## Coatomer subunit delta (arcn1a) in Danio rerio

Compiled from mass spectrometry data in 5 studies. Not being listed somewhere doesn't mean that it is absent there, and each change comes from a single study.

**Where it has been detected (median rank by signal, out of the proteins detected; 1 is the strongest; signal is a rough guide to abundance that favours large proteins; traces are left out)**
PAC2 cells: rank 710 of 6400 (1 study)
embryo: rank 1400 of 3800 (1 study)
liver: rank 2400 of 5200 (1 study)
atrium: rank 2700 of 5300 (1 study)
larval trunk: rank 2800 of 5700 (1 study)
ventricle: rank 2900 of 5000 (1 study)